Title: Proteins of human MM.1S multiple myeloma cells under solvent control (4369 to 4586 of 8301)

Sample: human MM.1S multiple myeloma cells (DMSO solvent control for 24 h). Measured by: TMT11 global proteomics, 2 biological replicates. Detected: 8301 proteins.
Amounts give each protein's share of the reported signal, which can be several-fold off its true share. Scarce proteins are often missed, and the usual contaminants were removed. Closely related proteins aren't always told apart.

rank	gene	accession	description	share (ppm)
4369	RARA	P10276	Retinoic acid receptor alpha	50
4370	TSEN34	Q9BSV6	tRNA-splicing endonuclease subunit Sen34	50
4371	DPM1	O60762	Dolichol-phosphate mannosyltransferase subunit 1	50
4372	RNF114	Q9Y508	E3 ubiquitin-protein ligase RNF114	50
4373	SLC7A6OS	Q96CW6	Probable RNA polymerase II nuclear localization protein SLC7A6OS	50
4374	MRPL43	Q8N983	Large ribosomal subunit protein mL43	50
4375	STX3	Q13277	Syntaxin-3	50
4376	NAGLU	P54802	Alpha-N-acetylglucosaminidase	50
4377	CCNK	O75909	Cyclin-K	50
4378	UBL4A	P11441	Ubiquitin-like protein 4A	50
4379	UBE2G2	P60604	Ubiquitin-conjugating enzyme E2 G2	50
4380	FKBPL	Q9UIM3	FK506-binding protein-like	50
4381	NUDT16	Q96DE0	U8 snoRNA-decapping enzyme	50
4382	DDX55	Q8NHQ9	ATP-dependent RNA helicase DDX55	50
4383	CENPS	Q8N2Z9	Centromere protein S	50
4384	MGAT2	Q10469	Alpha-1,6-mannosyl-glycoprotein 2-beta-N-acetylglucosaminyltransferase	50
4385	ARPP19	P56211	cAMP-regulated phosphoprotein 19	50
4386	SMYD5	Q6GMV2	Protein-lysine N-trimethyltransferase SMYD5	50
4387	DROSHA	Q9NRR4	Ribonuclease 3	50
4388	PIR	O00625	Pirin	50
4389	ARHGEF11	O15085	Rho guanine nucleotide exchange factor 11	50
4390	NT5E	P21589	5'-nucleotidase	50
4391	COMMD6	Q7Z4G1	COMM domain-containing protein 6	50
4392	NAT1	P18440	Arylamine N-acetyltransferase 1	50
4393	GINS3	Q9BRX5	DNA replication complex GINS protein PSF3	50
4394	OTUD6B	Q8N6M0	Deubiquitinase OTUD6B	50
4395	PXK	Q7Z7A4	PX domain-containing protein kinase-like protein	50
4396	C1orf52	Q8N6N3	UPF0690 protein C1orf52	50
4397	ABCB6	Q9NP58	ATP-binding cassette sub-family B member 6	50
4398	AK4	P27144	Adenylate kinase 4, mitochondrial	50
4399	HPS5	Q9UPZ3	BLOC-2 complex member HPS5	50
4400	MOB2	Q70IA6	MOB kinase activator 2	50
4401	TAF2	Q6P1X5	Transcription initiation factor TFIID subunit 2	49
4402	MIS18BP1	Q6P0N0	Mis18-binding protein 1	49
4403	TBC1D17	Q9HA65	TBC1 domain family member 17	49
4404	FIG4	Q92562	Polyphosphoinositide phosphatase	49
4405	NCSTN	Q92542	Nicastrin	49
4406	FAM76B	Q5HYJ3	Protein FAM76B	49
4407	KCMF1	Q9P0J7	E3 ubiquitin-protein ligase KCMF1	49
4408	TNFAIP8	O95379	Tumor necrosis factor alpha-induced protein 8	49
4409	CHMP5	Q9NZZ3	Charged multivesicular body protein 5	49
4410	PYCR3	Q53H96	Pyrroline-5-carboxylate reductase 3	49
4411	PARS2	Q7L3T8	Probable proline--tRNA ligase, mitochondrial	49
4412	ARB2A	Q8WUF8	Cotranscriptional regulator ARB2A	49
4413	MARK3	P27448	MAP/microtubule affinity-regulating kinase 3	49
4414	MRPL40	Q9NQ50	Large ribosomal subunit protein mL40	49
4415	TSEN54	Q7Z6J9	tRNA-splicing endonuclease subunit Sen54	49
4416	ABT1	Q9ULW3	Activator of basal transcription 1	49
4417	CORO1B	Q9BR76	Coronin-1B	49
4418	AP4E1	Q9UPM8	AP-4 complex subunit epsilon-1	49
4419	TYW1/TYW1B	Q9NV66	S-adenosyl-L-methionine-dependent tRNA 4-demethylwyosine synthase TYW1	49
4420	FASTKD5	Q7L8L6	FAST kinase domain-containing protein 5, mitochondrial	49
4421	NAXD	Q8IW45	ATP-dependent (S)-NAD(P)H-hydrate dehydratase	49
4422	TBCEL	Q5QJ74	Tubulin-specific chaperone cofactor E-like protein	49
4423	NCKIPSD	Q9NZQ3	NCK-interacting protein with SH3 domain	49
4424	SNIP1	Q8TAD8	Smad nuclear-interacting protein 1	49
4425	LRRC8D	Q7L1W4	Volume-regulated anion channel subunit LRRC8D	49
4426	AP3S1	Q92572	AP-3 complex subunit sigma-1	49
4427	KBTBD4	Q9NVX7	Kelch repeat and BTB domain-containing protein 4	49
4428	BRCC3	P46736	Lys-63-specific deubiquitinase BRCC36	49
4429	SNRPF	P62306	Small nuclear ribonucleoprotein F	49
4430	CYTIP	O60759	Cytohesin-interacting protein	49
4431	PHKA2	P46019	Phosphorylase b kinase regulatory subunit alpha, liver isoform	49
4432	BORCS5	Q969J3	BLOC-1-related complex subunit 5	49
4433	PITHD1	Q9GZP4	PITH domain-containing protein 1	49
4434	JADE1	Q6IE81	Protein Jade-1	49
4435	POFUT2	Q9Y2G5	GDP-fucose protein O-fucosyltransferase 2	49
4436	FYCO1	Q9BQS8	FYVE and coiled-coil domain-containing protein 1	49
4437	CBLL1	Q75N03	E3 ubiquitin-protein ligase Hakai	49
4438	FARS2	O95363	Phenylalanine--tRNA ligase, mitochondrial	49
4439	H2AC21	Q8IUE6	Histone H2A type 2-B	49
4440	ETFA	P13804	Electron transfer flavoprotein subunit alpha, mitochondrial	49
4441	KLHL6	Q8WZ60	Kelch-like protein 6	49
4442	APP	P05067	Amyloid-beta precursor protein	49
4443	COG8	Q96MW5	Conserved oligomeric Golgi complex subunit 8	49
4444	CTPS2	Q9NRF8	CTP synthase 2	49
4445	MACROD1	Q9BQ69	ADP-ribose glycohydrolase MACROD1	48
4446	APPBP2	Q92624	Amyloid protein-binding protein 2	48
4447	INPP5K	Q9BT40	Inositol polyphosphate 5-phosphatase K	48
4448	AGMAT	Q9BSE5	Guanidino acid hydrolase, mitochondrial	48
4449	CHML	P26374	Rab proteins geranylgeranyltransferase component A 2	48
4450	ZNF574	Q6ZN55	Zinc finger protein 574	48
4451	TOR2A	Q5JU69	Torsin-2A	48
4452	VPS72	Q15906	Vacuolar protein sorting-associated protein 72 homolog	48
4453	H3-3A/H3-5	P84243	Histone H3.3	48
4454	STARD7	Q9NQZ5	StAR-related lipid transfer protein 7, mitochondrial	48
4455	TRMT112	Q9UI30	Multifunctional methyltransferase subunit TRM112-like protein	48
4456	COA4	Q9NYJ1	Cytochrome c oxidase assembly factor 4 homolog, mitochondrial	48
4457	TSC22D4	Q9Y3Q8	TSC22 domain family protein 4	48
4458	TRIM4	Q9C037	E3 ubiquitin-protein ligase TRIM4	48
4459	CCDC174	Q6PII3	Coiled-coil domain-containing protein 174	48
4460	MYSM1	Q5VVJ2	Deubiquitinase MYSM1	48
4461	ZHX2	Q9Y6X8	Zinc fingers and homeoboxes protein 2	48
4462	LRRC14	Q15048	Leucine-rich repeat-containing protein 14	48
4463	ABL2	P42684	Tyrosine-protein kinase ABL2	48
4464	RBM38/RBM24	Q9H0Z9	RNA-binding protein 38	48
4465	HPSE	Q9Y251	Heparanase	48
4466	ZBTB40	Q9NUA8	Zinc finger and BTB domain-containing protein 40	48
4467	GTF2H4	Q92759	General transcription factor IIH subunit 4	48
4468	MYD88	Q99836	Myeloid differentiation primary response protein MyD88	48
4469	SPTLC2	O15270	Serine palmitoyltransferase 2	48
4470	OAS1	P00973	2'-5'-oligoadenylate synthase 1	48
4471	ZCCHC3	Q9NUD5	Zinc finger CCHC domain-containing protein 3	48
4472	YIPF4	Q9BSR8	Protein YIPF4	48
4473	SENP6	Q9GZR1	Sentrin-specific protease 6	48
4474	ATP6V1G1	O75348	V-type proton ATPase subunit G 1	48
4475	TAPT1	Q6NXT6	Transmembrane anterior posterior transformation protein 1 homolog	48
4476	CDC37L1	Q7L3B6	Hsp90 co-chaperone Cdc37-like 1	48
4477	SCO1	O75880	Protein SCO1 homolog, mitochondrial	48
4478	SEMA4B	Q9NPR2	Semaphorin-4B	48
4479	CDK5RAP1	Q96SZ6	Mitochondrial tRNA methylthiotransferase CDK5RAP1	48
4480	WDCP	Q9H6R7	WD repeat and coiled-coil-containing protein	48
4481	ARFIP2	P53365	Arfaptin-2	48
4482	GALNT10	Q86SR1	Polypeptide N-acetylgalactosaminyltransferase 10	48
4483	MOB1A/MOB1B	Q9H8S9	MOB kinase activator 1A	48
4484	POLR1D	P0DPB6	DNA-directed RNA polymerases I and III subunit RPAC2	48
4485	FAM118A	Q9NWS6	Protein FAM118A	48
4486	CDK14	O94921	Cyclin-dependent kinase 14	48
4487	SLC12A2	P55011	Solute carrier family 12 member 2	48
4488	FBXO7	Q9Y3I1	F-box only protein 7	48
4489	TP53RK	Q96S44	EKC/KEOPS complex subunit TP53RK	48
4490	C15orf40	Q8WUR7	UPF0235 protein C15orf40	47
4491	CD28	P10747	T-cell-specific surface glycoprotein CD28	47
4492	SMTN	P53814	Smoothelin	47
4493	SULF2	Q8IWU5	Extracellular sulfatase Sulf-2	47
4494	RMC1	Q96DM3	Regulator of MON1-CCZ1 complex	47
4495	NCOA7	Q8NI08	Nuclear receptor coactivator 7	47
4496	RTN4	Q9NQC3	Reticulon-4	47
4497	TCEAL4	Q96EI5	Transcription elongation factor A protein-like 4	47
4498	UGGT2	Q9NYU1	UDP-glucose:glycoprotein glucosyltransferase 2	47
4499	VAMP8	Q9BV40	Vesicle-associated membrane protein 8	47
4500	SP2	Q02086	Transcription factor Sp2	47
4501	POC5	Q8NA72	Centrosomal protein POC5	47
4502	ADAM28	Q9UKQ2	Disintegrin and metalloproteinase domain-containing protein 28	47
4503	GXYLT1	Q4G148	Glucoside xylosyltransferase 1	47
4504	ERGIC2	Q96RQ1	Endoplasmic reticulum-Golgi intermediate compartment protein 2	47
4505	HLA-E	P13747	HLA class I histocompatibility antigen, alpha chain E	47
4506	AURKA	O14965	Aurora kinase A	47
4507	LPCAT4	Q643R3	Lysophospholipid acyltransferase LPCAT4	47
4508	RRN3	Q9NYV6	RNA polymerase I-specific transcription initiation factor RRN3	47
4509	PIP5K1C	O60331	Phosphatidylinositol 4-phosphate 5-kinase type-1 gamma	47
4510	NFYB	P25208	Nuclear transcription factor Y subunit beta	47
4511	NAA16	Q6N069	N-alpha-acetyltransferase 16, NatA auxiliary subunit	47
4512	RBM15B	Q8NDT2	Putative RNA-binding protein 15B	47
4513	IVNS1ABP	Q9Y6Y0	Influenza virus NS1A-binding protein	47
4514	MIDEAS	Q6PJG2	Mitotic deacetylase-associated SANT domain protein	47
4515	COMMD10	Q9Y6G5	COMM domain-containing protein 10	47
4516	NDC1	Q9BTX1	Nucleoporin NDC1	47
4517	C1GALT1C1	Q96EU7	C1GALT1-specific chaperone 1	47
4518	RSRC2	Q7L4I2	Arginine/serine-rich coiled-coil protein 2	47
4519	NEURL4	Q96JN8	Neuralized-like protein 4	47
4520	EVI5L	Q96CN4	EVI5-like protein	47
4521	TPST2	O60704	Protein-tyrosine sulfotransferase 2	47
4522	SUPT4H1	P63272	Transcription elongation factor SPT4	47
4523	ZC3H12A	Q5D1E8	Endoribonuclease ZC3H12A	47
4524	WDR45B	Q5MNZ6	WD repeat domain phosphoinositide-interacting protein 3	47
4525	NEK4	P51957	Serine/threonine-protein kinase Nek4	47
4526	PTGR3	Q8N4Q0	Prostaglandin reductase 3	47
4527	GGPS1	O95749	Geranylgeranyl pyrophosphate synthase	47
4528	B3GLCT	Q6Y288	Beta-1,3-glucosyltransferase	47
4529	IQCB1	Q15051	IQ calmodulin-binding motif-containing protein 1	47
4530	PHF21A	Q96BD5	PHD finger protein 21A	47
4531	PRXL2A	Q9BRX8	Peroxiredoxin-like 2A	47
4532	BCL2L13	Q9BXK5	Bcl-2-like protein 13	46
4533	ATXN3	P54252	Ataxin-3	46
4534	METTL5	Q9NRN9	rRNA N(6)-adenosine-methyltransferase METTL5	46
4535	WASHC3	Q9Y3C0	WASH complex subunit 3	46
4536	DGKZ	Q13574	Diacylglycerol kinase zeta	46
4537	CEP41	Q9BYV8	Centrosomal protein of 41 kDa	46
4538	DYM	Q7RTS9	Dymeclin	46
4539	EMD	P50402	Emerin	46
4540	GLIPR2	Q9H4G4	Golgi-associated plant pathogenesis-related protein 1	46
4541	EDRF1	Q3B7T1	Erythroid differentiation-related factor 1	46
4542	RFK	Q969G6	Riboflavin kinase	46
4543	SH2D3C	Q8N5H7	SH2 domain-containing protein 3C	46
4544	TAOK3	Q9H2K8	Serine/threonine-protein kinase TAO3	46
4545	ARHGAP35	Q9NRY4	Rho GTPase-activating protein 35	46
4546	MLLT6	P55198	Protein AF-17	46
4547	MAZ	P56270	Myc-associated zinc finger protein	46
4548	CREB1	P16220	Cyclic AMP-responsive element-binding protein 1	46
4549	LHPP	Q9H008	Phospholysine phosphohistidine inorganic pyrophosphate phosphatase	46
4550	METTL14	Q9HCE5	N(6)-adenosine-methyltransferase non-catalytic subunit METTL14	46
4551	KLC4	Q9NSK0	Kinesin light chain 4	46
4552	FAAH	O00519	Fatty-acid amide hydrolase 1	46
4553	ZNF131	P52739	Zinc finger protein 131	46
4554	COX7A2	P14406	Cytochrome c oxidase subunit 7A2, mitochondrial	46
4555	FAM162A	Q96A26	Protein FAM162A	46
4556	FAM193A	P78312	Protein FAM193A	46
4557	TIMP2	P16035	Metalloproteinase inhibitor 2	46
4558	PICK1	Q9NRD5	PRKCA-binding protein	46
4559	SLC39A10	Q9ULF5	Zinc transporter ZIP10	46
4560	MRPS17	Q9Y2R5	Small ribosomal subunit protein uS17m	46
4561	KIF18B	Q86Y91	Kinesin-like protein KIF18B	46
4562	EOGT	Q5NDL2	EGF domain-specific O-linked N-acetylglucosamine transferase	46
4563	USP1	O94782	Ubiquitin carboxyl-terminal hydrolase 1	46
4564	NUDT16L1	Q9BRJ7	Tudor-interacting repair regulator protein	45
4565	HDDC2	Q7Z4H3	5'-deoxynucleotidase HDDC2	45
4566	AP4B1	Q9Y6B7	AP-4 complex subunit beta-1	45
4567	CRTC2	Q53ET0	CREB-regulated transcription coactivator 2	45
4568	POLR2M	P0CAP2	DNA-directed RNA polymerase II subunit GRINL1A	45
4569	PRKRIP1	Q9H875	PRKR-interacting protein 1	45
4570	COQ5	Q5HYK3	2-methoxy-6-polyprenyl-1,4-benzoquinol methylase, mitochondrial	45
4571	TECPR1	Q7Z6L1	Tectonin beta-propeller repeat-containing protein 1	45
4572	PTPMT1	Q8WUK0	Phosphatidylglycerophosphatase and protein-tyrosine phosphatase 1	45
4573	MAFG	O15525	Transcription factor MafG	45
4574	CHM	P24386	Rab proteins geranylgeranyltransferase component A 1	45
4575	ZFTRAF1	P0DTL6	Zinc finger TRAF-type-containing protein 1	45
4576	C7orf25	Q9BPX7	UPF0415 protein C7orf25	45
4577	USP3	Q9Y6I4	Ubiquitin carboxyl-terminal hydrolase 3	45
4578	CLCN7	P51798	H(+)/Cl(-) exchange transporter 7	45
4579	SSNA1	O43805	Microtubule nucleation factor SSNA1	45
4580	EAF2	Q96CJ1	ELL-associated factor 2	45
4581	TFCP2	Q12800	Alpha-globin transcription factor CP2	45
4582	SNX30	Q5VWJ9	Sorting nexin-30	45
4583	NECAP1	Q8NC96	Adaptin ear-binding coat-associated protein 1	45
4584	H6PD	O95479	GDH/6PGL endoplasmic bifunctional protein	45
4585	ZBTB11	O95625	Zinc finger and BTB domain-containing protein 11	45
4586	COMMD8	Q9NX08	COMM domain-containing protein 8	45